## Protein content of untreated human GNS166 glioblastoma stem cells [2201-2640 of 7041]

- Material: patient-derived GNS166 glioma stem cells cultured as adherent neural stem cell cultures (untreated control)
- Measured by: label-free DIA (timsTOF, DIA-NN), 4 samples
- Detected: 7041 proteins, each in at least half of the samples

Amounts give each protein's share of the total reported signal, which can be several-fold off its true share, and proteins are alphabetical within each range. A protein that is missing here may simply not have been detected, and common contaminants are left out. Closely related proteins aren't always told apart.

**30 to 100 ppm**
AARS2 (Alanine--tRNA ligase, mitochondrial); ABCC1 (Multidrug resistance-associated protein 1); ABHD14B (Putative protein-lysine deacylase ABHD14B); ABR (Active breakpoint cluster region-related protein); ACAA2 (3-ketoacyl-CoA thiolase, mitochondrial); ACAP2 (Arf-GAP with coiled-coil, ANK repeat and PH domain-containing protein 2); ACBD5 (Acyl-CoA-binding domain-containing protein 5); ACBD6 (Acyl-CoA-binding domain-containing protein 6); ACOX1 (Peroxisomal acyl-coenzyme A oxidase 1); ACSS1 (Acetyl-coenzyme A synthetase 2-like, mitochondrial); ADK (Adenosine kinase); AFAP1 (Actin filament-associated protein 1); AFG2A (ATPase family gene 2 protein homolog A); AGL (Glycogen debranching enzyme); AGRN (Agrin); AIFM2 (Ferroptosis suppressor protein 1); AK1 (Adenylate kinase isoenzyme 1); AKAP17A (A-kinase anchor protein 17A); ALDH4A1 (Delta-1-pyrroline-5-carboxylate dehydrogenase, mitochondrial); ALG2 (Alpha-1,3/1,6-mannosyltransferase ALG2); ALG5 (Dolichyl-phosphate beta-glucosyltransferase); ANAPC2 (Anaphase-promoting complex subunit 2); ANAPC4 (Anaphase-promoting complex subunit 4); ANKHD1 (Ankyrin repeat and KH domain-containing protein 1); ANLN (Anillin); ARFGAP3 (ADP-ribosylation factor GTPase-activating protein 3); ARFGEF1 (Brefeldin A-inhibited guanine nucleotide-exchange protein 1); ARGLU1 (Arginine and glutamate-rich protein 1); ARHGEF7 (Rho guanine nucleotide exchange factor 7); ARID1A (AT-rich interactive domain-containing protein 1A).
ARL2 (ADP-ribosylation factor-like protein 2); ARMCX1 (Armadillo repeat-containing X-linked protein 1); ASH2L (Set1/Ash2 histone methyltransferase complex subunit ASH2); ASPM (Abnormal spindle-like microcephaly-associated protein); ASPSCR1 (Tether containing UBX domain for GLUT4); ATP6V0A1 (V-type proton ATPase 116 kDa subunit a 1); ATXN2 (Ataxin-2); AUP1 (Lipid droplet-regulating VLDL assembly factor AUP1); AURKB (Aurora kinase B); AVL9 (Late secretory pathway protein AVL9 homolog); B2M (Beta-2-microglobulin); B4GALT7 (Beta-1,4-galactosyltransferase 7); BABAM2 (BRISC and BRCA1-A complex member 2); BAG2 (BAG family molecular chaperone regulator 2); BCAR1 (Breast cancer anti-estrogen resistance protein 1); BCAT1 (Branched-chain-amino-acid aminotransferase, cytosolic); BCAT2 (Branched-chain-amino-acid aminotransferase, mitochondrial); BET1 (BET1 homolog); BICD2 (Protein bicaudal D homolog 2); BNIP1 (Vesicle transport protein SEC20); BOP1 (Ribosome biogenesis protein BOP1); BPNT1 (3'(2'),5'-bisphosphate nucleotidase 1); BRD3 (Bromodomain-containing protein 3); C11orf54 (Ester hydrolase C11orf54); C11orf68 (UPF0696 protein C11orf68); CA8 (Carbonic anhydrase-related protein); CALCOCO2 (Calcium-binding and coiled-coil domain-containing protein 2); CAPNS1 (Calpain small subunit 1); CASP6 (Caspase-6); CBR3 (Carbonyl reductase [NADPH] 3).
CBX3 (Chromobox protein homolog 3); CCDC124 (Coiled-coil domain-containing protein 124); CCDC137 (Coiled-coil domain-containing protein 137); CCDC22 (Coiled-coil domain-containing protein 22); CCDC9B (Coiled-coil domain-containing protein 9B); CCNK (Cyclin-K); CD34 (Hematopoietic progenitor cell antigen CD34); CD46 (Membrane cofactor protein); CDC16 (Cell division cycle protein 16 homolog); CDC20 (Cell division cycle protein 20 homolog); CDC23 (Cell division cycle protein 23 homolog); CDC42EP3 (Cdc42 effector protein 3); CDC73 (Parafibromin); CDK5 (Cyclin-dependent kinase 5); CDK7 (Cyclin-dependent kinase 7); CDKAL1 (Threonylcarbamoyladenosine tRNA methylthiotransferase); CEP170 (Centrosomal protein of 170 kDa); CEP97 (Centrosomal protein of 97 kDa); CFAP20 (Cilia- and flagella-associated protein 20); CHAF1A (Chromatin assembly factor 1 subunit A); CHAF1B (Chromatin assembly factor 1 subunit B); CHD1L (Chromodomain-helicase-DNA-binding protein 1-like); CHID1 (Chitinase domain-containing protein 1); CHMP2B (Charged multivesicular body protein 2b); CHMP3 (Charged multivesicular body protein 3); CHMP5 (Charged multivesicular body protein 5); CIAO1 (Probable cytosolic iron-sulfur protein assembly protein CIAO1); CISD1 (CDGSH iron-sulfur domain-containing protein 1); CIT (Citron Rho-interacting kinase); CKAP2 (Cytoskeleton-associated protein 2).
CLGN (Calmegin); CLINT1 (Clathrin interactor 1); CLN6 (Ceroid-lipofuscinosis neuronal protein 6); CLPP (ATP-dependent Clp protease proteolytic subunit, mitochondrial); CNBP (CCHC-type zinc finger nucleic acid binding protein); COMMD8 (COMM domain-containing protein 8); COTL1 (Coactosin-like protein); CPSF2 (Cleavage and polyadenylation specificity factor subunit 2); CRIP2 (Cysteine-rich protein 2); CRMP1 (Dihydropyrimidinase-related protein 1); CSTF1 (Cleavage stimulation factor subunit 1); CTTN (Src substrate cortactin); DAPK3 (Death-associated protein kinase 3); DCBLD2 (Discoidin, CUB and LCCL domain-containing protein 2); DDX41 (Probable ATP-dependent RNA helicase DDX41); DDX49 (Probable ATP-dependent RNA helicase DDX49); DDX50 (ATP-dependent RNA helicase DDX50); DERA (Deoxyribose-phosphate aldolase); DGLUCY (D-glutamate cyclase, mitochondrial); DHFR (Dihydrofolate reductase); DHRS7 (Dehydrogenase/reductase SDR family member 7); DHX36 (ATP-dependent DNA/RNA helicase DHX36); DHX38 (Pre-mRNA-splicing factor ATP-dependent RNA helicase PRP16); DIMT1 (Dimethyladenosine transferase); DLGAP5 (Disks large-associated protein 5); DNAJC9 (DnaJ homolog subfamily C member 9); DNMBP (Dynamin-binding protein); DPP3 (Dipeptidyl peptidase 3); DTYMK (Thymidylate kinase); DYNC1LI2 (Cytoplasmic dynein 1 light intermediate chain 2).
DZIP1 (Cilium assembly protein DZIP1); ECHDC1 (Ethylmalonyl-CoA decarboxylase); EEFSEC (Selenocysteine-specific elongation factor); EFCAB5 (EF-hand calcium-binding domain-containing protein 5); EIF2AK4 (eIF-2-alpha kinase GCN2); EIF3K (Eukaryotic translation initiation factor 3 subunit K); EIF4A2 (Eukaryotic initiation factor 4A-II); EMC2 (ER membrane protein complex subunit 2); EML1 (Echinoderm microtubule-associated protein-like 1); EML2 (Echinoderm microtubule-associated protein-like 2); ENDOG (Endonuclease G, mitochondrial); EPN1 (Epsin-1); ERCC2 (General transcription and DNA repair factor IIH helicase subunit XPD); ETFDH (Electron transfer flavoprotein-ubiquinone oxidoreductase, mitochondrial); EXOC3 (Exocyst complex component 3); EXOC4 (Exocyst complex component 4); EXOSC7 (Exosome complex component RRP42); FAM83D (Protein FAM83D); FAM91A1 (Protein FAM91A1); FKBP11 (Peptidyl-prolyl cis-trans isomerase FKBP11); FOXK2 (Forkhead box protein K2); FTL (Ferritin light chain); FTO (Alpha-ketoglutarate-dependent dioxygenase FTO); GAA (Lysosomal alpha-glucosidase); GALE (UDP-glucose 4-epimerase); GATAD2A (Transcriptional repressor p66-alpha); GBP2 (Guanylate-binding protein 2); GEMIN4 (Gem-associated protein 4); GET4 (Golgi to ER traffic protein 4 homolog); GGCX (Vitamin K-dependent gamma-carboxylase).
GHITM (Growth hormone-inducible transmembrane protein); GID8 (Glucose-induced degradation protein 8 homolog); GLMN (Glomulin); GLYR1 (Cytokine-like nuclear factor N-PAC); GNA12 (Guanine nucleotide-binding protein subunit alpha-12); GNAQ (Guanine nucleotide-binding protein G(q) subunit alpha); GOSR2 (Golgi SNAP receptor complex member 2); GPAT3 (Glycerol-3-phosphate acyltransferase 3); GPKOW (G-patch domain and KOW motifs-containing protein); GSTM1 (Glutathione S-transferase Mu 1); GSTM4 (Glutathione S-transferase Mu 4); GTF3C5 (General transcription factor 3C polypeptide 5); HARS2 (Histidine--tRNA ligase, mitochondrial); HDAC6 (Protein deacetylase HDAC6); HDGFL2 (Hepatoma-derived growth factor-related protein 2); HEXA (Beta-hexosaminidase subunit alpha); HGH1 (Protein HGH1 homolog); HIRIP3 (HIRA-interacting protein 3); HMGCL (Hydroxymethylglutaryl-CoA lyase, mitochondrial); HNRNPLL (Heterogeneous nuclear ribonucleoprotein L-like); HSPA13 (Heat shock 70 kDa protein 13); HSPA14 (Heat shock 70 kDa protein 14); HSPA2 (Heat shock-related 70 kDa protein 2); ICMT (Protein-S-isoprenylcysteine O-methyltransferase); IFT25 (Intraflagellar transport protein 25 homolog); IK (Protein Red); IKBIP (Inhibitor of nuclear factor kappa-B kinase-interacting protein); ILKAP (Integrin-linked kinase-associated serine/threonine phosphatase 2C); IMPA1 (Inositol monophosphatase 1); IMPDH1 (Inosine-5'-monophosphate dehydrogenase 1).
INCENP (Inner centromere protein); INF2 (Inverted formin-2); INTS1 (Integrator complex subunit 1); INTS3 (Integrator complex subunit 3); IRF2BPL (Probable E3 ubiquitin-protein ligase IRF2BPL); IST1 (IST1 homolog); ITGA7 (Integrin alpha-7); ITPA (Inosine triphosphate pyrophosphatase); ITPR3 (Inositol 1,4,5-trisphosphate-gated calcium channel ITPR3); KIAA1217 (Sickle tail protein homolog); KIF13B (Kinesin-like protein KIF13B); KIF2C (Kinesin-like protein KIF2C); KIF3B (Kinesin-like protein KIF3B); KIFBP (KIF-binding protein); KPNA3 (Importin subunit alpha-4); L1CAM (Neural cell adhesion molecule L1); LAMC1 (Laminin subunit gamma-1); LANCL2 (LanC-like protein 2); LARP4B (La-related protein 4B); LIG3 (DNA ligase 3); LPCAT3 (Lysophospholipid acyltransferase 5); LPP (Lipoma-preferred partner); LRBA (Lipopolysaccharide-responsive and beige-like anchor protein); LRRC41 (Leucine-rich repeat-containing protein 41); LRRFIP2 (Leucine-rich repeat flightless-interacting protein 2); LUZP1 (Leucine zipper protein 1); LYAR (Cell growth-regulating nucleolar protein); MAD2L1 (Mitotic spindle assembly checkpoint protein MAD2A); MAN2B1 (Lysosomal alpha-mannosidase); MAOA (Amine oxidase [flavin-containing] A).
MAP1S (Microtubule-associated protein 1S); MAP2K4 (Dual specificity mitogen-activated protein kinase kinase 4); MAP3K4 (Mitogen-activated protein kinase kinase kinase 4); MAPK9 (Mitogen-activated protein kinase 9); MCMBP (Mini-chromosome maintenance complex-binding protein); METTL1 (tRNA (guanine-N(7)-)-methyltransferase); METTL13 (eEF1A lysine and N-terminal methyltransferase); MFN2 (Mitofusin-2); MICALL1 (MICAL-like protein 1); MKRN2 (E3 ubiquitin-protein ligase makorin-2); MMAB (Corrinoid adenosyltransferase MMAB); MRM3 (rRNA methyltransferase 3, mitochondrial); MRPL45 (Large ribosomal subunit protein mL45); MRPS11 (Small ribosomal subunit protein uS11m); MRPS16 (Small ribosomal subunit protein bS16m); MRPS31 (Small ribosomal subunit protein mS31); MRPS5 (Small ribosomal subunit protein uS5m); MRPS6 (Small ribosomal subunit protein bS6m); MTOR (Serine/threonine-protein kinase mTOR); MTX2 (Metaxin-2); MYH14 (Myosin-14); MYO5A (Unconventional myosin-Va); NAA30 (N-alpha-acetyltransferase 30); NCAPD3 (Condensin-2 complex subunit D3); NCAPH (Condensin complex subunit 2); NDRG3 (Protein NDRG3); NDUFA10 (NADH dehydrogenase [ubiquinone] 1 alpha subcomplex subunit 10, mitochondrial); NDUFAF5 (Arginine-hydroxylase NDUFAF5, mitochondrial); NDUFS3 (NADH dehydrogenase [ubiquinone] iron-sulfur protein 3, mitochondrial); NEDD4L (E3 ubiquitin-protein ligase NEDD4-like).
NFIB (Nuclear factor 1 B-type); NHSL3 (NHS-like protein 3); NIFK (MKI67 FHA domain-interacting nucleolar phosphoprotein); NIPSNAP3A (Protein NipSnap homolog 3A); NOLC1 (Nucleolar and coiled-body phosphoprotein 1); NR2F1 (COUP transcription factor 1); NUBP2 (Cytosolic Fe-S cluster assembly factor NUBP2); NUDT16 (U8 snoRNA-decapping enzyme); NUDT19 (Acyl-coenzyme A diphosphatase NUDT19); NUDT3 (Diphosphoinositol polyphosphate phosphohydrolase 1); NUP160 (Nuclear pore complex protein Nup160); NUP37 (Nucleoporin Nup37); NUTF2 (Nuclear transport factor 2); OGFOD1 (Prolyl 3-hydroxylase OGFOD1); OGT (UDP-N-acetylglucosamine--peptide N-acetylglucosaminyltransferase 110 kDa subunit); OSBPL6 (Oxysterol-binding protein-related protein 6); OSGEP (tRNA N6-adenosine threonylcarbamoyltransferase); PABPN1 (Polyadenylate-binding protein 2); PAF1 (RNA polymerase II-associated factor 1 homolog); PALS2 (Protein PALS2); PANK2 (Pantothenate kinase 2, mitochondrial); PANK4 (4'-phosphopantetheine phosphatase); PAPSS1 (Bifunctional 3'-phosphoadenosine 5'-phosphosulfate synthase 1); PARD6B (Partitioning defective 6 homolog beta); PARP2 (Poly [ADP-ribose] polymerase 2); PBXIP1 (Pre-B-cell leukemia transcription factor-interacting protein 1); PDCD11 (Protein RRP5 homolog); PDCD6 (Programmed cell death protein 6); PDCL3 (Phosducin-like protein 3); PEPD (Xaa-Pro dipeptidase).
PFDN2 (Prefoldin subunit 2); PGM2 (Phosphopentomutase); PGP (Glycerol-3-phosphate phosphatase); PHC2 (Polyhomeotic-like protein 2); PI4K2A (Phosphatidylinositol 4-kinase type 2-alpha); PI4KA (Phosphatidylinositol 4-kinase alpha); PIGS (GPI-anchor transamidase component PIGS); PIGT (GPI-anchor transamidase component PIGT); PIK3C3 (Phosphatidylinositol 3-kinase catalytic subunit type 3); PIR (Pirin); PLS1 (Plastin-1); PML (Protein PML); PMPCB (Mitochondrial-processing peptidase subunit beta); PNMA2 (Paraneoplastic antigen Ma2); PNPT1 (Polyribonucleotide nucleotidyltransferase 1, mitochondrial); POGZ (Pogo transposable element with ZNF domain); POLA2 (DNA polymerase alpha subunit B); POLR2A (DNA-directed RNA polymerase II subunit RPB1); POLRMT (DNA-directed RNA polymerase, mitochondrial); POM121C (Nuclear envelope pore membrane protein POM 121C); POP4 (Ribonuclease P protein subunit p29); PPFIA1 (Liprin-alpha-1); PPHLN1 (Periphilin-1); PPP1R10 (Serine/threonine-protein phosphatase 1 regulatory subunit 10); PPP1R18 (Phostensin); PPP1R7 (Protein phosphatase 1 regulatory subunit 7); PPP2R5E (Serine/threonine-protein phosphatase 2A 56 kDa regulatory subunit epsilon isoform); PPP4R1 (Serine/threonine-protein phosphatase 4 regulatory subunit 1); PRKACA (cAMP-dependent protein kinase catalytic subunit alpha); PRKCA (Protein kinase C alpha type).
PRKCI (Protein kinase C iota type); PRNP (Major prion protein); PRP4K (Serine/threonine-protein kinase PRP4 homolog); PRPF38B (Pre-mRNA-splicing factor 38B); PRPSAP2 (Phosphoribosyl pyrophosphate synthase-associated protein 2); PRRC1 (Protein PRRC1); PSMB9 (Proteasome subunit beta type-9); PSMD9 (26S proteasome non-ATPase regulatory subunit 9); PWP2 (Periodic tryptophan protein 2 homolog); PXDN (Peroxidasin homolog); QKI (KH domain-containing RNA-binding protein QKI); QRICH1 (Transcriptional regulator QRICH1); RAB1B (Ras-related protein Rab-1B); RAB35 (Ras-related protein Rab-35); RAB5A (Ras-related protein Rab-5A); RABGAP1 (Rab GTPase-activating protein 1); RABGGTA (Geranylgeranyl transferase type-2 subunit alpha); RAD50 (DNA repair protein RAD50); RAI14 (Ankycorbin); RALGAPB (Ral GTPase-activating protein subunit beta); RBBP5 (Retinoblastoma-binding protein 5); RBM10 (RNA-binding protein 10); RBM12B (RNA-binding protein 12B); REEP4 (Receptor expression-enhancing protein 4); RFK (Riboflavin kinase); RFT1 (Man(5)GlcNAc(2)-PP-dolichol translocation protein RFT1); RIN1 (Ras and Rab interactor 1); RNF114 (E3 ubiquitin-protein ligase RNF114); RNF126 (E3 ubiquitin-protein ligase RNF126); RNF20 (E3 ubiquitin-protein ligase BRE1A).
RPP30 (Ribonuclease P protein subunit p30); RPRD1A (Regulation of nuclear pre-mRNA domain-containing protein 1A); RRAGA (Ras-related GTP-binding protein A); RRP1 (Ribosomal RNA processing protein 1 homolog A); RUFY1 (RUN and FYVE domain-containing protein 1); S100A16 (Protein S100-A16); SBNO1 (Protein strawberry notch homolog 1); SCAMP2 (Secretory carrier-associated membrane protein 2); SCO1 (Protein SCO1 homolog, mitochondrial); SELENOT (Thioredoxin reductase-like selenoprotein T); SH3BGRL3 (SH3 domain-binding glutamic acid-rich-like protein 3); SH3BP4 (SH3 domain-binding protein 4); SH3GLB2 (Endophilin-B2); SHMT1 (Serine hydroxymethyltransferase, cytosolic); SHTN1 (Shootin-1); SLC12A4 (Solute carrier family 12 member 4); SLC23A2 (Solute carrier family 23 member 2); SLC25A19 (Mitochondrial thiamine pyrophosphate carrier); SLC27A4 (Long-chain fatty acid transport protein 4); SLC35B2 (Adenosine 3'-phospho 5'-phosphosulfate transporter 1); SMAP (Small acidic protein); SMAP2 (Stromal membrane-associated protein 2); SMARCA4 (SWI/SNF-related matrix-associated actin-dependent regulator of chromatin subfamily A member 4); SMARCB1 (SWI/SNF-related matrix-associated actin-dependent regulator of chromatin subfamily B member 1); SMARCC1 (SWI/SNF complex subunit SMARCC1); SMARCD1 (SWI/SNF-related matrix-associated actin-dependent regulator of chromatin subfamily D member 1); SMC2 (Structural maintenance of chromosomes protein 2); SMCHD1 (Structural maintenance of chromosomes flexible hinge domain-containing protein 1); SMG1 (Serine/threonine-protein kinase SMG1); SNRPC (U1 small nuclear ribonucleoprotein C).
SOD3 (Extracellular superoxide dismutase [Cu-Zn]); SOX9 (Transcription factor SOX-9); SPECC1L (Cytospin-A); SPIN1 (Spindlin-1); SPTLC1 (Serine palmitoyltransferase 1); SQOR (Sulfide:quinone oxidoreductase, mitochondrial); SRI (Sorcin); SRPK1 (SRSF protein kinase 1); STX12 (Syntaxin-12); SUGP2 (SURP and G-patch domain-containing protein 2); SUN1 (SUN domain-containing protein 1); SUPV3L1 (ATP-dependent RNA helicase SUPV3L1, mitochondrial); SYAP1 (Synapse-associated protein 1); SYMPK (Symplekin); SYVN1 (E3 ubiquitin-protein ligase synoviolin); TATDN1 (Deoxyribonuclease TATDN1); TBC1D15 (TBC1 domain family member 15); TBC1D23 (TBC1 domain family member 23); TBCB (Tubulin-folding cofactor B); TCEAL3 (Transcription elongation factor A protein-like 3); TEAD1 (Transcriptional enhancer factor TEF-1); TELO2 (Telomere length regulation protein TEL2 homolog); TEX10 (Testis-expressed protein 10); THG1L (Probable tRNA(His) guanylyltransferase); TJP1 (Tight junction protein 1); TJP2 (Tight junction protein 2); TMA7 (Translation machinery-associated protein 7); TMEM126A (Transmembrane protein 126A); TMEM167A (Protein kish-A); TMEM205 (Transmembrane protein 205).
TMEM214 (Transmembrane protein 214); TMT1B (Thiol S-methyltransferase TMT1B); TNKS1BP1 (182 kDa tankyrase-1-binding protein); TNS3 (Tensin-3); TP53 (Cellular tumor antigen p53); TP53I3 (Quinone oxidoreductase PIG3); TPP1 (Tripeptidyl-peptidase 1); TRAPPC3 (Trafficking protein particle complex subunit 3); TRIM22 (E3 ubiquitin-protein ligase TRIM22); TRIM47 (E3 ubiquitin-protein ligase TRIM47); TRMT1L (tRNA (guanine(27)-N(2))-dimethyltransferase); TRRAP (Transformation/transcription domain-associated protein); TSC22D2 (TSC22 domain family protein 2); TYMS (Thymidylate synthase); UBASH3A (Ubiquitin-associated and SH3 domain-containing protein A); UBE2O ((E3-independent) E2 ubiquitin-conjugating enzyme); UBE2R2 (Ubiquitin-conjugating enzyme E2 R2); UBE4A (Ubiquitin conjugation factor E4 A); UBL4A (Ubiquitin-like protein 4A); UBTF (Nucleolar transcription factor 1); UCKL1 (Uridine-cytidine kinase-like 1); UEVLD (Ubiquitin-conjugating enzyme E2 variant 3); UNC119B (Protein unc-119 homolog B); UPF2 (Regulator of nonsense transcripts 2); UROD (Uroporphyrinogen decarboxylase); USP15 (Ubiquitin carboxyl-terminal hydrolase 15); USP19 (Ubiquitin carboxyl-terminal hydrolase 19); USP48 (Ubiquitin carboxyl-terminal hydrolase 48); USP8 (Ubiquitin carboxyl-terminal hydrolase 8); UTP4 (U3 small nucleolar RNA-associated protein 4 homolog).
VEZF1 (Vascular endothelial zinc finger 1); VMP1 (Vacuole membrane protein 1); VPS33B (Vacuolar protein sorting-associated protein 33B); VRK1 (Serine/threonine-protein kinase VRK1); WASHC4 (WASH complex subunit 4); WASHC5 (WASH complex subunit 5); WDR44 (WD repeat-containing protein 44); WDR6 (tRNA (34-2'-O)-methyltransferase regulator WDR6); WDR75 (WD repeat-containing protein 75); XRN1 (5'-3' exoribonuclease 1); YTHDF2 (YTH domain-containing family protein 2); ZC3H14 (Zinc finger CCCH domain-containing protein 14); ZC3H7B (Zinc finger CCCH domain-containing protein 7B); ZDHHC5 (Palmitoyltransferase ZDHHC5); ZFPL1 (Zinc finger protein-like 1); ZNF316 (Zinc finger protein 316); ZNF512 (Zinc finger protein 512); ZNF579 (Zinc finger protein 579); ZNF638 (Zinc finger protein 638); ZWILCH (Protein zwilch homolog).